B7Z2P6 (Peroxisomal biogenesis factor 19) in Homo sapiens

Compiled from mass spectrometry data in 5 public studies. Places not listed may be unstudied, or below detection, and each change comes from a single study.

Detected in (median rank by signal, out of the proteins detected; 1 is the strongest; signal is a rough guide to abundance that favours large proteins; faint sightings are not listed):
* T2 cells; no. 1700 of 4700 (1 study)
* LM2 cells; no. 2200 of 7400 (1 study)
* HMC3 cells; no. 2500 of 8200 (1 study)
* breast; no. 3400 of 7300 (1 study)
* AML cells; no. 3300 of 5700 (1 study)